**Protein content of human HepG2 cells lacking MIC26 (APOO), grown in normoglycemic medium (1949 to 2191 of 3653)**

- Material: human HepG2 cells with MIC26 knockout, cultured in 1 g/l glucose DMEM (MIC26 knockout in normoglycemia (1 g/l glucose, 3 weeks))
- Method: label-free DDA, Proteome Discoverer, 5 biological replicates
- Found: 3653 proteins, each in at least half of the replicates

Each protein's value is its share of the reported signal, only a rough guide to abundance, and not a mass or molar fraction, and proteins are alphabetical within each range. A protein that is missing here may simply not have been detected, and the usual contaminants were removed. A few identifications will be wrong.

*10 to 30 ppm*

| gene | protein name |
| --- | --- |
| AACS | Acetoacetyl-CoA synthetase |
| ACAD9 | Complex I assembly factor ACAD9, mitochondrial |
| ACBD5 | Acyl-CoA-binding domain-containing protein 5 |
| ACOT13 | Acyl-coenzyme A thioesterase 13 |
| ACOX2 | Peroxisomal acyl-coenzyme A oxidase 2 |
| AGK | Acylglycerol kinase, mitochondrial |
| AKAP8 | A-kinase anchor protein 8 |
| ALG5 | Dolichyl-phosphate beta-glucosyltransferase |
| AP1G1 | AP-1 complex subunit gamma-1 |
| AP2A1 | AP-2 complex subunit alpha-1 |
| APOA5 | Apolipoprotein A-V |
| APOL2 | Apolipoprotein L2 |
| ARL6IP6 | ADP-ribosylation factor-like protein 6-interacting protein 6 |
| ARMT1 | Damage-control phosphatase ARMT1 |
| ATP5MK | ATP synthase F(0) complex subunit k, mitochondrial |
| ATP6V1C1 | V-type proton ATPase subunit C 1 |
| ATP6V1H | V-type proton ATPase subunit H |
| BID | BH3-interacting domain death agonist |
| BLOC1S3 | Biogenesis of lysosome-related organelles complex 1 subunit 3 |
| BPNT1 | 3'(2'),5'-bisphosphate nucleotidase 1 |
| C11orf54 | Ester hydrolase C11orf54 |
| CADM1 | Cell adhesion molecule 1 |
| CASK | Peripheral plasma membrane protein CASK |
| CCDC6 | Coiled-coil domain-containing protein 6 |
| CDK6 | Cyclin-dependent kinase 6 |
| CEACAM1 | Cell adhesion molecule CEACAM1 |
| CERS2 | Ceramide synthase 2 |
| CHTOP | Chromatin target of PRMT1 protein |
| CLUH | Clustered mitochondria protein homolog |
| CNN2 | Calponin-2 |
| CNOT1 | CCR4-NOT transcription complex subunit 1 |
| COA3 | Cytochrome c oxidase assembly factor 3 homolog, mitochondrial |
| COL18A1 | Collagen alpha-1(XVIII) chain |
| COPS5 | COP9 signalosome complex subunit 5 |
| COQ6 | Ubiquinone biosynthesis monooxygenase COQ6, mitochondrial |
| COQ8A | Atypical kinase COQ8A, mitochondrial |
| COX7A2L | Cytochrome c oxidase subunit 7A2-like, mitochondrial |
| CPD | Carboxypeptidase D |
| CRIP2 | Cysteine-rich protein 2 |
| CSDE1 | Cold shock domain-containing protein E1 |
| CTBP1 | C-terminal-binding protein 1 |
| CTNNBL1 | Beta-catenin-like protein 1 |
| CYB5R1 | NADH-cytochrome b5 reductase 1 |
| DBT | Lipoamide acyltransferase component of branched-chain alpha-keto acid dehydrogenase complex, mitochondrial |
| DCPS | m7GpppX diphosphatase |
| DDAH2 | Putative hydrolase DDAH2 |
| DDX3Y | ATP-dependent RNA helicase DDX3Y |
| DENR | Density-regulated protein |
| DHX38 | Pre-mRNA-splicing factor ATP-dependent RNA helicase PRP16 |
| DIS3 | Exosome complex exonuclease RRP44 |
| DLG1 | Disks large homolog 1 |
| DNAJC7 | DnaJ homolog subfamily C member 7 |
| DNPH1 | 5-hydroxymethyl-dUMP N-hydrolase |
| DPF2 | Zinc finger protein ubi-d4 |
| DTD1 | D-aminoacyl-tRNA deacylase 1 |
| DYNC1LI2 | Cytoplasmic dynein 1 light intermediate chain 2 |
| ECSIT | Evolutionarily conserved signaling intermediate in Toll pathway, mitochondrial |
| ELP3 | Elongator complex protein 3 |
| EMC2 | ER membrane protein complex subunit 2 |
| EMC7 | Endoplasmic reticulum membrane protein complex subunit 7 |
| EPCAM | Epithelial cell adhesion molecule |
| ERAL1 | GTPase Era, mitochondrial |
| ERAP1 | Endoplasmic reticulum aminopeptidase 1 |
| EXOSC5 | Exosome complex component RRP46 |
| FAM114A2 | Protein FAM114A2 |
| FKBP10 | Peptidyl-prolyl cis-trans isomerase FKBP10 |
| FKBP5 | Peptidyl-prolyl cis-trans isomerase FKBP5 |
| FLII | Protein flightless-1 homolog |
| FMO5 | Flavin-containing monooxygenase 5 |
| FN3KRP | Ketosamine-3-kinase |
| FNDC3B | Fibronectin type III domain-containing protein 3B |
| GABPB1 | GA-binding protein subunit beta-1 |
| GAPVD1 | GTPase-activating protein and VPS9 domain-containing protein 1 |
| GAS2 | Growth arrest-specific protein 2 |
| GCLM | Glutamate--cysteine ligase regulatory subunit |
| GEMIN5 | Gem-associated protein 5 |
| GGA2 | ADP-ribosylation factor-binding protein GGA2 |
| GJB1 | Gap junction beta-1 protein |
| GNAI3 | Guanine nucleotide-binding protein G(i) subunit alpha-3 |
| GOLIM4 | Golgi integral membrane protein 4 |
| GOPC | Golgi-associated PDZ and coiled-coil motif-containing protein |
| GTF2F2 | General transcription factor IIF subunit 2 |
| GTF3C1 | General transcription factor 3C polypeptide 1 |
| GTPBP4 | GTP-binding protein 4 |
| GYG1 | Glycogenin-1 |
| H1-10 | Histone H1.10 |
| HAT1 | Histone acetyltransferase type B catalytic subunit |
| HAX1 | HCLS1-associated protein X-1 |
| HDHD3 | Haloacid dehalogenase-like hydrolase domain-containing protein 3 |
| HEBP2 | Heme-binding protein 2 |
| HEXA | Beta-hexosaminidase subunit alpha |
| HGS | Hepatocyte growth factor-regulated tyrosine kinase substrate |
| HMBS | Porphobilinogen deaminase |
| HMGN1 | Non-histone chromosomal protein HMG-14 |
| HMOX1 | Heme oxygenase 1 |
| HNRNPH2 | Heterogeneous nuclear ribonucleoprotein H2 |
| HP1BP3 | Heterochromatin protein 1-binding protein 3 |
| HS2ST1 | Heparan sulfate 2-O-sulfotransferase 1 |
| INHBE | Inhibin beta E chain |
| IPO9 | Importin-9 |
| IRAK1 | Interleukin-1 receptor-associated kinase 1 |
| IRS1 | Insulin receptor substrate 1 |
| KPNA6 | Importin subunit alpha-7 |
| KRAS | GTPase KRas |
| LIG3 | DNA ligase 3 |
| LIN28B | Protein lin-28 homolog B |
| LLGL2 | LLGL scribble cell polarity complex component 2 |
| LNPK | Endoplasmic reticulum junction formation protein lunapark |
| LSM4 | U6 snRNA-associated Sm-like protein LSm4 |
| LSM7 | U6 snRNA-associated Sm-like protein LSm7 |
| LSM8 | U6 snRNA-associated Sm-like protein LSm8 |
| LYAR | Cell growth-regulating nucleolar protein |
| MACF1 | Microtubule-actin cross-linking factor 1, isoforms 1/2/3/4/5 |
| MAD1L1 | Mitotic spindle assembly checkpoint protein MAD1 |
| MAPRE2 | Microtubule-associated protein RP/EB family member 2 |
| MBNL1 | Muscleblind-like protein 1 |
| MCTS1 | Malignant T-cell-amplified sequence 1 |
| MCU | Calcium uniporter protein, mitochondrial |
| MRPL28 | Large ribosomal subunit protein bL28m |
| MRPL55 | Large ribosomal subunit protein mL55 |
| MRPS25 | Small ribosomal subunit protein mS25 |
| MSH2 | DNA mismatch repair protein Msh2 |
| MSH6 | DNA mismatch repair protein Msh6 |
| MTIF2 | Translation initiation factor IF-2, mitochondrial |
| MTOR | Serine/threonine-protein kinase mTOR |
| MTX2 | Metaxin-2 |
| NDUFA7 | NADH dehydrogenase [ubiquinone] 1 alpha subcomplex subunit 7 |
| NELFA | Negative elongation factor A |
| NELFE | Negative elongation factor E |
| NENF | Neudesin |
| NIF3L1 | NIF3-like protein 1 |
| NOC2L | Nucleolar complex protein 2 homolog |
| NOL7 | U3 small nucleolar RNA-associated protein NOL7 |
| NOP10 | H/ACA ribonucleoprotein complex subunit 3 |
| NT5DC2 | 5'-nucleotidase domain-containing protein 2 |
| NUBP1 | Cytosolic Fe-S cluster assembly factor NUBP1 |
| NUBP2 | Cytosolic Fe-S cluster assembly factor NUBP2 |
| NUDCD2 | NudC domain-containing protein 2 |
| NUP205 | Nuclear pore complex protein Nup205 |
| OAS3 | 2'-5'-oligoadenylate synthase 3 |
| OPLAH | 5-oxoprolinase |
| OSTF1 | Osteoclast-stimulating factor 1 |
| P4HA2 | Prolyl 4-hydroxylase subunit alpha-2 |
| PAF1 | RNA polymerase II-associated factor 1 homolog |
| PARN | Poly(A)-specific ribonuclease PARN |
| PDK1 | [Pyruvate dehydrogenase (acetyl-transferring)] kinase isozyme 1, mitochondrial |
| PDPR | Pyruvate dehydrogenase phosphatase regulatory subunit, mitochondrial |
| PFDN4 | Prefoldin subunit 4 |
| PHACTR4 | Phosphatase and actin regulator 4 |
| PHF23 | PHD finger protein 23 |
| PIP4K2C | Phosphatidylinositol 5-phosphate 4-kinase type-2 gamma |
| PLOD3 | Multifunctional procollagen lysine hydroxylase and glycosyltransferase LH3 |
| PNP | Purine nucleoside phosphorylase |
| POLR2C | DNA-directed RNA polymerase II subunit RPB3 |
| POLR2E | DNA-directed RNA polymerases I, II, and III subunit RPABC1 |
| PPIL3 | Peptidyl-prolyl cis-trans isomerase-like 3 |
| PPIL4 | Peptidyl-prolyl cis-trans isomerase-like 4 |
| PPM1F | Protein phosphatase 1F |
| PPP1R8 | Nuclear inhibitor of protein phosphatase 1 |
| PPP6C | Serine/threonine-protein phosphatase 6 catalytic subunit |
| PREP | Prolyl endopeptidase |
| PSAP | Prosaposin |
| PSIP1 | PC4 and SFRS1-interacting protein |
| PSMB3 | Proteasome subunit beta type-3 |
| PSMD10 | 26S proteasome non-ATPase regulatory subunit 10 |
| PTP4A1 | Protein tyrosine phosphatase type IVA 1 |
| QTRT1 | Queuine tRNA-ribosyltransferase catalytic subunit 1 |
| RAB5A | Ras-related protein Rab-5A |
| RABAC1 | Prenylated Rab acceptor protein 1 |
| RAD21 | Double-strand-break repair protein rad21 homolog |
| RBM22 | Pre-mRNA-splicing factor RBM22 |
| RBM42 | RNA-binding protein 42 |
| RFC2 | Replication factor C subunit 2 |
| RFC4 | Replication factor C subunit 4 |
| RHOT1 | Mitochondrial Rho GTPase 1 |
| RING1 | E3 ubiquitin-protein ligase RING1 |
| RIOX1 | Ribosomal oxygenase 1 |
| RNF40 | E3 ubiquitin-protein ligase BRE1B |
| RNMT | mRNA cap guanine-N(7) methyltransferase |
| RPA1 | Replication protein A 70 kDa DNA-binding subunit |
| RPRD1A | Regulation of nuclear pre-mRNA domain-containing protein 1A |
| RRAS2 | Ras-related protein R-Ras2 |
| RRP9 | U3 small nucleolar RNA-interacting protein 2 |
| RTCA | RNA 3'-terminal phosphate cyclase |
| SACM1L | Phosphatidylinositol-3-phosphatase SAC1 |
| SAMM50 | Sorting and assembly machinery component 50 homolog |
| SCD | Stearoyl-CoA desaturase |
| SEC11C | Signal peptidase complex catalytic subunit SEC11C |
| SEC24A | Protein transport protein Sec24A |
| SEC61G | Protein transport protein Sec61 subunit gamma |
| SEPHS2 | Selenide, water dikinase 2 |
| SFXN3 | Sideroflexin-3 |
| SGSH | N-sulphoglucosamine sulphohydrolase |
| SH3GLB1 | Endophilin-B1 |
| SIGMAR1 | Sigma non-opioid intracellular receptor 1 |
| SLC25A24 | Mitochondrial adenyl nucleotide antiporter SLC25A24 |
| SLC25A4 | ADP/ATP translocase 1 |
| SMARCA4 | SWI/SNF-related matrix-associated actin-dependent regulator of chromatin subfamily A member 4 |
| SMIM1 | Small integral membrane protein 1 |
| SNAP29 | Synaptosomal-associated protein 29 |
| SNRPB2 | U2 small nuclear ribonucleoprotein B'' |
| SNX9 | Sorting nexin-9 |
| SPRYD4 | SPRY domain-containing protein 4 |
| STAM | Signal transducing adapter molecule 1 |
| STT3B | Dolichyl-diphosphooligosaccharide--protein glycosyltransferase subunit STT3B |
| STXBP2 | Syntaxin-binding protein 2 |
| STXBP3 | Syntaxin-binding protein 3 |
| SUMF2 | Inactive C-alpha-formylglycine-generating enzyme 2 |
| SUPV3L1 | ATP-dependent RNA helicase SUPV3L1, mitochondrial |
| SYNGR2 | Synaptogyrin-2 |
| TAF7 | Transcription initiation factor TFIID subunit 7 |
| TBC1D5 | TBC1 domain family member 5 |
| TBCB | Tubulin-folding cofactor B |
| TBRG4 | FAST kinase domain-containing protein 4 |
| TFB1M | Dimethyladenosine transferase 1, mitochondrial |
| TGFBR2 | TGF-beta receptor type-2 |
| THBS1 | Thrombospondin-1 |
| THEM6 | Protein THEM6 |
| THUMPD1 | THUMP domain-containing protein 1 |
| TMA7 | Translation machinery-associated protein 7 |
| TMED2 | Transmembrane emp24 domain-containing protein 2 |
| TMEM126A | Transmembrane protein 126A |
| TP53BP1 | TP53-binding protein 1 |
| TRA2A | Transformer-2 protein homolog alpha |
| TRMT112 | Multifunctional methyltransferase subunit TRM112-like protein |
| TSNAX | Translin-associated protein X |
| TUBA1C | Tubulin alpha-1C chain |
| TUBG1 | Tubulin gamma-1 chain |
| UFSP2 | Ufm1-specific protease 2 |
| WASF2 | Actin-binding protein WASF2 |
| WDR75 | WD repeat-containing protein 75 |
| WDR77 | Methylosome protein WDR77 |
| WRNIP1 | ATPase WRNIP1 |
| XAB2 | Pre-mRNA-splicing factor SYF1 |
| XPNPEP1 | Xaa-Pro aminopeptidase 1 |
| XPO5 | Exportin-5 |
| XPOT | Exportin-T |
| YIPF4 | Protein YIPF4 |
| YME1L1 | ATP-dependent zinc metalloprotease YME1L1 |
| ZC3H14 | Zinc finger CCCH domain-containing protein 14 |
| ZC3H18 | Zinc finger CCCH domain-containing protein 18 |
| ZFR | Zinc finger RNA-binding protein |
| ZNF638 | Zinc finger protein 638 |